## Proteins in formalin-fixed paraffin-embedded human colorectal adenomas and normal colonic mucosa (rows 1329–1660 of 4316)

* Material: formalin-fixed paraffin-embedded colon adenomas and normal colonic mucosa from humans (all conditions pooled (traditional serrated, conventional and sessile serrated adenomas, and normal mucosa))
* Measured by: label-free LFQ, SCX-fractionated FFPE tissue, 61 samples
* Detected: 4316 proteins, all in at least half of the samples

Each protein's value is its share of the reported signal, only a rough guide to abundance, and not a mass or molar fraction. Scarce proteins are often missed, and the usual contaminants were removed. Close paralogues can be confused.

rank,gene,accession,description,share (ppm)
1329,PDIA5,Q14554,Protein disulfide-isomerase A5,68
1330,MACF1,Q9UPN3,"Microtubule-actin cross-linking factor 1, isoforms 1/2/3/4/5",68
1331,PRPS2,P11908,Ribose-phosphate pyrophosphokinase 2,68
1332,NCLN,Q969V3,BOS complex subunit NCLN,68
1333,CUL3,Q13618,Cullin-3,68
1334,DTYMK,P23919,Thymidylate kinase,68
1335,AP3D1,O14617,AP-3 complex subunit delta-1,68
1336,PSME3,P61289,Proteasome activator complex subunit 3,67
1337,PSIP1,O75475,PC4 and SFRS1-interacting protein,67
1338,FEN1,P39748,Flap endonuclease 1,67
1339,GAK,O14976,Cyclin-G-associated kinase,67
1340,TM9SF3,Q9HD45,Transmembrane 9 superfamily member 3,67
1341,EIF5,P55010,Eukaryotic translation initiation factor 5,67
1342,GFM1,E5KND7,"Elongation factor G, mitochondrial",67
1343,DDRGK1,Q96HY6,DDRGK domain-containing protein 1,67
1344,CACYBP,Q9HB71,Calcyclin-binding protein,67
1345,GALM,Q96C23,Galactose mutarotase,67
1346,DHRS9,Q9BPW9,Dehydrogenase/reductase SDR family member 9,67
1347,TOR1AIP1,Q5JTV8,Torsin-1A-interacting protein 1,67
1348,SLC25A6,P12236,ADP/ATP translocase 3,66
1349,RBBP7,Q16576,Histone-binding protein RBBP7,66
1350,ADSS2,P30520,Adenylosuccinate synthetase isozyme 2,66
1351,APOE,P02649,Apolipoprotein E,66
1352,SNX3,O60493,Sorting nexin-3,66
1353,HEBP1,Q9NRV9,Heme-binding protein 1,66
1354,GIPC1,O14908,PDZ domain-containing protein GIPC1,66
1355,SACM1L,Q9NTJ5,Phosphatidylinositol-3-phosphatase SAC1,66
1356,PSMD7,P51665,26S proteasome non-ATPase regulatory subunit 7,66
1357,ITIH4,Q14624,Inter-alpha-trypsin inhibitor heavy chain H4,66
1358,HSPB6,O14558,Heat shock protein beta-6,66
1359,SH3BP1,Q9Y3L3,SH3 domain-binding protein 1,66
1360,ITIH1,P19827,Inter-alpha-trypsin inhibitor heavy chain H1,66
1361,LSR,Q86X29,Lipolysis-stimulated lipoprotein receptor,66
1362,LYPLA1,A0A087X1K9,Acyl-protein thioesterase 1,66
1363,ERMP1,Q7Z2K6,Endoplasmic reticulum metallopeptidase 1,66
1364,MOGS,Q13724,Mannosyl-oligosaccharide glucosidase,65
1365,TSPO,P30536,Translocator protein,65
1366,HEPH,Q9BQS7,Hephaestin,65
1367,PRPF6,O94906,Pre-mRNA-processing factor 6,65
1368,PLXNB2,O15031,Plexin-B2,65
1369,FDXR,P22570,"NADPH:adrenodoxin oxidoreductase, mitochondrial",65
1370,PTGFRN,Q9P2B2,Prostaglandin F2 receptor negative regulator,65
1371,GNAS,P63092,Guanine nucleotide-binding protein G(s) subunit alpha isoforms short,65
1372,DPM1,O60762,Dolichol-phosphate mannosyltransferase subunit 1,65
1373,E9PSI1,E9PSI1,Transmembrane 9 superfamily member,65
1374,STAT3,P40763,Signal transducer and activator of transcription 3,64
1375,AFDN,P55196,Afadin,64
1376,WASF2,Q9Y6W5,Actin-binding protein WASF2,64
1377,HSD17B2,P37059,17-beta-hydroxysteroid dehydrogenase type 2,64
1378,MIA3,Q5JRA6,Transport and Golgi organization protein 1 homolog,64
1379,AP2A2,O94973,AP-2 complex subunit alpha-2,64
1380,STK24,Q9Y6E0,Serine/threonine-protein kinase 24,64
1381,SYNPO2,B9EG60,Synaptopodin-2,64
1382,FAM162A,Q96A26,Protein FAM162A,64
1383,CHDH,Q8NE62,"Choline dehydrogenase, mitochondrial",63
1384,TMED2,Q15363,Transmembrane emp24 domain-containing protein 2,63
1385,CYRIB,Q9NUQ9,CYFIP-related Rac1 interactor B,63
1386,PABPN1,Q86U42,Polyadenylate-binding protein 2,63
1387,PHGDH,O43175,D-3-phosphoglycerate dehydrogenase,63
1388,CISD1,Q9NZ45,CDGSH iron-sulfur domain-containing protein 1,63
1389,COLGALT1,Q8NBJ5,Procollagen galactosyltransferase 1,63
1390,HACD3,Q9P035,Very-long-chain (3R)-3-hydroxyacyl-CoA dehydratase 3,63
1391,CYC1,P08574,"Cytochrome c1, heme protein, mitochondrial",63
1392,GMPPB,Q9Y5P6,Mannose-1-phosphate guanylyltransferase catalytic subunit beta,63
1393,PMPCB,O75439,Mitochondrial-processing peptidase subunit beta,63
1394,UBE2L3,P68036,Ubiquitin-conjugating enzyme E2 L3,63
1395,LAMP2,P13473,Lysosome-associated membrane glycoprotein 2,63
1396,GET3,O43681,ATPase GET3,62
1397,LENG9,Q96B70,Leukocyte receptor cluster member 9,62
1398,EMD,P50402,Emerin,62
1399,VWA8,A3KMH1,von Willebrand factor A domain-containing protein 8,62
1400,FKBP11,Q9NYL4,Peptidyl-prolyl cis-trans isomerase FKBP11,62
1401,SNX6,Q9UNH7,Sorting nexin-6,62
1402,PLS3,P13797,Plastin-3,62
1403,HDHD3,A0A024R837,,62
1404,SOD3,P08294,Extracellular superoxide dismutase [Cu-Zn],62
1405,IDE,P14735,Insulin-degrading enzyme,62
1406,UBE2K,P61086,Ubiquitin-conjugating enzyme E2 K,62
1407,LRRC16A,B2RTQ5,LRRC16A protein,62
1408,ATG16L1,Q676U5,Autophagy-related protein 16-1,61
1409,CYP2S1,Q96SQ9,Cytochrome P450 2S1,61
1410,RPL36AL,Q969Q0,Ribosomal protein eL42-like,61
1411,EIF2A,Q9BY44,Eukaryotic translation initiation factor 2A,61
1412,AGL,P35573,Glycogen debranching enzyme,61
1413,ARPC1A,Q92747,Actin-related protein 2/3 complex subunit 1A,61
1414,XPO7,Q9UIA9,Exportin-7,61
1415,CDC42BPB,Q9Y5S2,Serine/threonine-protein kinase MRCK beta,61
1416,GLRX3,O76003,Glutaredoxin-3,61
1417,PRG2,P13727,Bone marrow proteoglycan,61
1418,GLB1,P16278,Beta-galactosidase,61
1419,ALDOB,P05062,Fructose-bisphosphate aldolase B,61
1420,PLEKHA6,Q9Y2H5,Pleckstrin homology domain-containing family A member 6,61
1421,NIPSNAP1,Q9BPW8,Protein NipSnap homolog 1,61
1422,LSP1,P33241,Lymphocyte-specific protein 1,60
1423,AGPS,O00116,"Alkyldihydroxyacetonephosphate synthase, peroxisomal",60
1424,NDUFA6,P56556,NADH dehydrogenase [ubiquinone] 1 alpha subcomplex subunit 6,60
1425,VWF,P04275,von Willebrand factor,60
1426,PRKAR1A,P10644,cAMP-dependent protein kinase type I-alpha regulatory subunit,60
1427,RELA,Q04206,Transcription factor p65,60
1428,TNC,Q4LE33,,60
1429,YKT6,O15498,Synaptobrevin homolog YKT6,60
1430,ANK3,Q12955,Ankyrin-3,60
1431,PCNP,Q8WW12,PEST proteolytic signal-containing nuclear protein,60
1432,TOP2B,Q02880,DNA topoisomerase 2-beta,60
1433,PTMS,P20962,Parathymosin,60
1434,PLPBP,O94903,Pyridoxal phosphate homeostasis protein,60
1435,ZNF207,O43670,BUB3-interacting and GLEBS motif-containing protein ZNF207,60
1436,MRPL19,P49406,Large ribosomal subunit protein bL19m,59
1437,Q96DP0,Q96DP0,"cDNA FLJ31479 fis, clone NT2NE2001634, moderately similar to NADH-UBIQUINONE OXIDOREDUCTASE 9 KD SUBUNIT",59
1438,V-lambda-3,A0N5G3,Rheumatoid factor G9 light chain,59
1439,MYO1B,O43795,Unconventional myosin-Ib,59
1440,BCLAF1,Q9NYF8,Bcl-2-associated transcription factor 1,59
1441,CHP1,Q99653,Calcineurin B homologous protein 1,59
1442,SEC11C,Q9BY50,Signal peptidase complex catalytic subunit SEC11C,59
1443,RAB5A,P20339,Ras-related protein Rab-5A,59
1444,CPSF6,Q16630,Cleavage and polyadenylation specificity factor subunit 6,59
1445,RECQL,P46063,ATP-dependent DNA helicase Q1,59
1446,GALK1,P51570,Galactokinase,59
1447,SNU13,P55769,NHP2-like protein 1,59
1448,IDH3B,O43837,"Isocitrate dehydrogenase [NAD] subunit beta, mitochondrial",59
1449,SERPING1,P05155,Plasma protease C1 inhibitor,59
1450,SLC1A5,Q15758,Neutral amino acid transporter B(0),59
1451,F11R,Q9Y624,Junctional adhesion molecule A,58
1452,TPMT,P51580,Thiopurine S-methyltransferase,58
1453,FERMT2,Q96AC1,Fermitin family homolog 2,58
1454,NDUFB4,O95168,NADH dehydrogenase [ubiquinone] 1 beta subcomplex subunit 4,58
1455,ELOB,Q15370,Elongin-B,58
1456,NAA15,Q9BXJ9,"N-alpha-acetyltransferase 15, NatA auxiliary subunit",58
1457,RSL1D1,O76021,Ribosomal L1 domain-containing protein 1,58
1458,SDF4,Q9BRK5,45 kDa calcium-binding protein,58
1459,NIT1,Q86X76,Deaminated glutathione amidase,57
1460,IGF2R,P11717,Cation-independent mannose-6-phosphate receptor,57
1461,NUP205,Q92621,Nuclear pore complex protein Nup205,57
1462,SF3A3,Q12874,Splicing factor 3A subunit 3,57
1463,SON,P18583,Protein SON,57
1464,UMPS,P11172,Uridine 5'-monophosphate synthase,57
1465,NDUFA10,O95299,"NADH dehydrogenase [ubiquinone] 1 alpha subcomplex subunit 10, mitochondrial",57
1466,LSS,P48449,Lanosterol synthase,57
1467,GHITM,Q9H3K2,Growth hormone-inducible transmembrane protein,57
1468,HNMT,P50135,Histamine N-methyltransferase,57
1469,ITGA2,P17301,Integrin alpha-2,57
1470,GNA13,Q14344,Guanine nucleotide-binding protein subunit alpha-13,57
1471,ARHGEF1,Q92888,Rho guanine nucleotide exchange factor 1,57
1472,ARL1,P40616,ADP-ribosylation factor-like protein 1,57
1473,CNN2,Q99439,Calponin-2,57
1474,CNOT1,A5YKK6,CCR4-NOT transcription complex subunit 1,56
1475,ZMPSTE24,O75844,CAAX prenyl protease 1 homolog,56
1476,ARHGEF10L,Q9HCE6,Rho guanine nucleotide exchange factor 10-like protein,56
1477,DCPS,Q96C86,m7GpppX diphosphatase,56
1478,VAPA,Q9P0L0,Vesicle-associated membrane protein-associated protein A,56
1479,ATP13A1,Q9HD20,Endoplasmic reticulum transmembrane helix translocase,56
1480,CD74-Ntrk1,U6FVB0,Tyrosine-protein kinase receptor,56
1481,CAVIN3,Q969G5,Caveolae-associated protein 3,56
1482,CCDC47,Q96A33,PAT complex subunit CCDC47,56
1483,MCM3,P25205,DNA replication licensing factor MCM3,56
1484,PUF60,Q9UHX1,Poly(U)-binding-splicing factor PUF60,56
1485,CD47,Q08722,Leukocyte surface antigen CD47,56
1486,SNRPE,P62304,Small nuclear ribonucleoprotein E,56
1487,UQCR10,Q9UDW1,Cytochrome b-c1 complex subunit 9,56
1488,CTBP1,Q13363,C-terminal-binding protein 1,56
1489,NUP93,Q8N1F7,Nuclear pore complex protein Nup93,56
1490,HDAC1,Q13547,Histone deacetylase 1,56
1491,TWF2,Q6IBS0,Twinfilin-2,55
1492,NAP1L1,P55209,Nucleosome assembly protein 1-like 1,55
1493,PPP2R4,A6PVN5,Serine/threonine-protein phosphatase 2A activator,55
1494,GDI1,P31150,Rab GDP dissociation inhibitor alpha,55
1495,MBOAT7,Q96N66,Membrane-bound acylglycerophosphatidylinositol O-acyltransferase MBOAT7,55
1496,COMT,P21964,Catechol O-methyltransferase,55
1497,LTF,P02788,Lactotransferrin,55
1498,CLIC4,Q9Y696,Chloride intracellular channel protein 4,55
1499,RAB27A,P51159,Ras-related protein Rab-27A,55
1500,UQCRQ,O14949,Cytochrome b-c1 complex subunit 8,55
1501,MMUT,P22033,"Methylmalonyl-CoA mutase, mitochondrial",55
1502,SRSF10/SRSF12,O75494,Serine/arginine-rich splicing factor 10,55
1503,STX7,O15400,Syntaxin-7,55
1504,BROX,Q5VW32,BRO1 domain-containing protein BROX,55
1505,EPB41L3,Q9Y2J2,Band 4.1-like protein 3,55
1506,CCAR1,Q8IX12,Cell division cycle and apoptosis regulator protein 1,55
1507,UBAP2L,Q14157,Ubiquitin-associated protein 2-like,55
1508,KIAA1217,Q5T5P2,Sickle tail protein homolog,55
1509,RAB5B,P61020,Ras-related protein Rab-5B,55
1510,PYGL,P06737,"Glycogen phosphorylase, liver form",55
1511,BAX,Q07812,Apoptosis regulator BAX,55
1512,KNG1,P01042,Kininogen-1,55
1513,AHSA1,O95433,Activator of 90 kDa heat shock protein ATPase homolog 1,55
1514,CDK5RAP3,Q96JB5,CDK5 regulatory subunit-associated protein 3,54
1515,KANK2,Q63ZY3,KN motif and ankyrin repeat domain-containing protein 2,54
1516,PLD3,Q8IV08,5'-3' exonuclease PLD3,54
1517,RNF213,Q63HN8,E3 ubiquitin-protein ligase RNF213,54
1518,MRPL37,Q9BZE1,Large ribosomal subunit protein mL37,54
1519,MAP2K2,P36507,Dual specificity mitogen-activated protein kinase kinase 2,54
1520,NSUN2,Q08J23,RNA cytosine C(5)-methyltransferase NSUN2,54
1521,MESD,Q14696,LRP chaperone MESD,54
1522,CPSF7,Q8N684,Cleavage and polyadenylation specificity factor subunit 7,54
1523,CYB5B,O43169,Cytochrome b5 type B,53
1524,NDUFA4,O00483,Cytochrome c oxidase subunit NDUFA4,53
1525,HCFC1,A6NEM2,Host cell factor 1,53
1526,CLIP2,Q9UDT6,CAP-Gly domain-containing linker protein 2,53
1527,SPCS2,Q15005,Signal peptidase complex subunit 2,53
1528,PAPSS1,O43252,Bifunctional 3'-phosphoadenosine 5'-phosphosulfate synthase 1,53
1529,CYB5R1,Q9UHQ9,NADH-cytochrome b5 reductase 1,53
1530,NIPSNAP2,O75323,Protein NipSnap homolog 2,53
1531,IGKV1-5,P01602,Immunoglobulin kappa variable 1-5,53
1532,TSNAX,Q99598,Translin-associated protein X,53
1533,EIF1,P41567,Eukaryotic translation initiation factor 1,53
1534,PYCR1,P32322,"Pyrroline-5-carboxylate reductase 1, mitochondrial",52
1535,PGAM5,Q96HS1,"Serine/threonine-protein phosphatase PGAM5, mitochondrial",52
1536,STX12,Q86Y82,Syntaxin-12,52
1537,CKAP5,Q14008,Cytoskeleton-associated protein 5,52
1538,SUGT1,Q9Y2Z0,Protein SGT1 homolog,52
1539,PNPT1,Q8TCS8,"Polyribonucleotide nucleotidyltransferase 1, mitochondrial",52
1540,LARP1,Q6PKG0,La-related protein 1,52
1541,PSMD14,O00487,26S proteasome non-ATPase regulatory subunit 14,52
1542,CAPN5,O15484,Calpain-5,52
1543,KNS2,Q7RTQ9,Kinesin light chain 1,52
1544,PDS5B,Q9NTI5,Sister chromatid cohesion protein PDS5 homolog B,52
1545,ARHGEF16,Q5VV41,Rho guanine nucleotide exchange factor 16,52
1546,RANGAP1,P46060,Ran GTPase-activating protein 1,52
1547,RBM47,B7ZLP7,RNA-binding protein 47,52
1548,TMT1A,Q9H8H3,Thiol S-methyltransferase TMT1A,52
1549,SRPRA,P08240,Signal recognition particle receptor subunit alpha,51
1550,NDRG2,Q9UN36,Protein NDRG2,51
1551,UNC45A,Q9H3U1,Protein unc-45 homolog A,51
1552,AKT2,P31751,RAC-beta serine/threonine-protein kinase,51
1553,PPP2R2A,P63151,Serine/threonine-protein phosphatase 2A 55 kDa regulatory subunit B alpha isoform,51
1554,ZC3HAV1,Q7Z2W4,Zinc finger CCCH-type antiviral protein 1,51
1555,TBCB,Q99426,Tubulin-folding cofactor B,51
1556,GOLGA3,Q08378,Golgin subfamily A member 3,51
1557,CST3,P01034,Cystatin-C,51
1558,NIT2,Q9NQR4,Omega-amidase NIT2,51
1559,HLA-C,P10321,"HLA class I histocompatibility antigen, C alpha chain",51
1560,TGOLN2,O43493,Trans-Golgi network integral membrane protein 2,51
1561,STXBP2,Q15833,Syntaxin-binding protein 2,51
1562,SPAG9,O60271,C-Jun-amino-terminal kinase-interacting protein 4,51
1563,PRKAA1,Q13131,5'-AMP-activated protein kinase catalytic subunit alpha-1,51
1564,TSTD1,Q8NFU3,Thiosulfate:glutathione sulfurtransferase,51
1565,CASP6,P55212,Caspase-6,51
1566,ACSF2,Q96CM8,"Medium-chain acyl-CoA ligase ACSF2, mitochondrial",51
1567,PTPRC,P08575,Receptor-type tyrosine-protein phosphatase C,50
1568,RBM12,Q9NTZ6,RNA-binding protein 12,50
1569,ELOC,Q15369,Elongin-C,50
1570,VAMP8,Q9BV40,Vesicle-associated membrane protein 8,50
1571,NDUFB10,O96000,NADH dehydrogenase [ubiquinone] 1 beta subcomplex subunit 10,50
1572,DDX23,Q9BUQ8,Probable ATP-dependent RNA helicase DDX23,50
1573,MAGT1,Q9H0U3,Dolichyl-diphosphooligosaccharide--protein glycosyltransferase subunit MAGT1,50
1574,SH3GLB1,Q9Y371,Endophilin-B1,50
1575,GCLC,P48506,Glutamate--cysteine ligase catalytic subunit,50
1576,PPCS,Q9HAB8,Phosphopantothenate--cysteine ligase,50
1577,PAK2,Q13177,Serine/threonine-protein kinase PAK 2,50
1578,TBL2,Q9Y4P3,Transducin beta-like protein 2,50
1579,TFAM,Q00059,"Transcription factor A, mitochondrial",50
1580,MYL1,P05976,"Myosin light chain 1/3, skeletal muscle isoform",50
1581,DNAJC8,O75937,DnaJ homolog subfamily C member 8,50
1582,IPO7,O95373,Importin-7,50
1583,CDC5L,Q99459,Cell division cycle 5-like protein,50
1584,LIN7C,Q9NUP9,Protein lin-7 homolog C,50
1585,TAPBP,O15533,Tapasin,50
1586,LAMA4,Q5D044,Laminin subunit alpha-4,50
1587,GPS1,Q13098,COP9 signalosome complex subunit 1,50
1588,UBE2M,P61081,NEDD8-conjugating enzyme Ubc12,50
1589,ISOC1,Q96CN7,Isochorismatase domain-containing protein 1,50
1590,GBP1,P32455,Guanylate-binding protein 1,50
1591,AKAP12,Q02952,A-kinase anchor protein 12,49
1592,JPT1,Q9UK76,Jupiter microtubule associated homolog 1,49
1593,SLMAP,Q14BN4,Sarcolemmal membrane-associated protein,49
1594,MRPL49,Q13405,Large ribosomal subunit protein mL49,49
1595,RETSAT,Q6NUM9,"All-trans-retinol 13,14-reductase",49
1596,GRB2,P62993,Growth factor receptor-bound protein 2,49
1597,hCG_1993905,Q59GG0,Sulfotransferase,49
1598,C5,P01031,Complement C5,49
1599,NMT1,P30419,Glycylpeptide N-tetradecanoyltransferase 1,49
1600,CTSA,P10619,Lysosomal protective protein,49
1601,EMC1,Q8N766,ER membrane protein complex subunit 1,49
1602,CASK,O14936,Peripheral plasma membrane protein CASK,49
1603,MCM6,Q14566,DNA replication licensing factor MCM6,49
1604,SCIN,Q9Y6U3,Scinderin,49
1605,NID2,Q14112,Nidogen-2,49
1606,MYBBP1A,Q9BQG0,Myb-binding protein 1A,48
1607,UBA6,A0AVT1,Ubiquitin-like modifier-activating enzyme 6,48
1608,CSNK2A1/CSNK2A3,P68400,Casein kinase II subunit alpha,48
1609,RNASET2,O00584,Ribonuclease T2,48
1610,SKP1,P63208,S-phase kinase-associated protein 1,48
1611,MYDGF,Q969H8,Myeloid-derived growth factor,48
1612,APOC3,P02656,Apolipoprotein C-III,48
1613,PAXX,Q9BUH6,Protein PAXX,48
1614,GTF2B,Q00403,Transcription initiation factor IIB,48
1615,RAB18,Q9NP72,Ras-related protein Rab-18,48
1616,HTATIP2,Q9BUP3,Protein HTATIP2,48
1617,OPLAH,O14841,5-oxoprolinase,48
1618,TLN2,Q9Y4G6,Talin-2,48
1619,PRKAG1,P54619,5'-AMP-activated protein kinase subunit gamma-1,48
1620,GSTT1,P30711,Glutathione S-transferase theta-1,48
1621,BAG2,O95816,BAG family molecular chaperone regulator 2,47
1622,SLC3A2,P08195,Amino acid transporter heavy chain SLC3A2,47
1623,IMPA1,P29218,Inositol monophosphatase 1,47
1624,HRG,P04196,Histidine-rich glycoprotein,47
1625,SNX1,Q13596,Sorting nexin-1,47
1626,UCHL3,P15374,Ubiquitin carboxyl-terminal hydrolase isozyme L3,47
1627,MAN2A1,Q16706,Alpha-mannosidase 2,47
1628,EFL1,Q7Z2Z2,Elongation factor-like GTPase 1,47
1629,MRPL38,Q96DV4,Large ribosomal subunit protein mL38,47
1630,PLG,P00747,Plasminogen,47
1631,IGHG4,P01861,Immunoglobulin heavy constant gamma 4,47
1632,SLC25A12,O75746,"Electrogenic aspartate/glutamate antiporter SLC25A12, mitochondrial",47
1633,SART3,Q15020,"Spliceosome associated factor 3, U4/U6 recycling protein",47
1634,PDCD10,Q9BUL8,Programmed cell death protein 10,47
1635,U2AF1,Q01081,Splicing factor U2AF 35 kDa subunit,47
1636,PSMB10,P40306,Proteasome subunit beta type-10,47
1637,IGHG3,P01860,Immunoglobulin heavy constant gamma 3,47
1638,CFH,P08603,Complement factor H,47
1639,NUDT5,Q9UKK9,ADP-sugar pyrophosphatase,47
1640,CEACAM7,Q14002,Cell adhesion molecule CEACAM7,47
1641,RPRD1B,Q9NQG5,Regulation of nuclear pre-mRNA domain-containing protein 1B,46
1642,MTAP,Q13126,S-methyl-5'-thioadenosine phosphorylase,46
1643,DRG1,Q9Y295,Developmentally-regulated GTP-binding protein 1,46
1644,TMED7,Q9Y3B3,Transmembrane emp24 domain-containing protein 7,46
1645,IL16,Q14005,Pro-interleukin-16,46
1646,PSMB5,P28074,Proteasome subunit beta type-5,46
1647,ANP32B,Q92688,Acidic leucine-rich nuclear phosphoprotein 32 family member B,46
1648,SRP54,P61011,Signal recognition particle subunit SRP54,46
1649,RAB43,Q86YS6,Ras-related protein Rab-43,46
1650,MCM7,P33993,DNA replication licensing factor MCM7,46
1651,PLAA,Q9Y263,Phospholipase A-2-activating protein,46
1652,HINT2,Q9BX68,Adenosine 5'-monophosphoramidase HINT2,46
1653,MRPL11,Q9Y3B7,Large ribosomal subunit protein uL11m,46
1654,UBE2I,P63279,SUMO-conjugating enzyme UBC9,46
1655,L1TD1,Q5T7N2,LINE-1 type transposase domain-containing protein 1,46
1656,GMPS,P49915,GMP synthase [glutamine-hydrolyzing],46
1657,PSMD4,P55036,26S proteasome non-ATPase regulatory subunit 4,46
1658,ARL8A,Q96BM9,ADP-ribosylation factor-like protein 8A,46
1659,GRPEL1,Q9HAV7,"GrpE protein homolog 1, mitochondrial",45
1660,GALNT3,Q14435,Polypeptide N-acetylgalactosaminyltransferase 3,45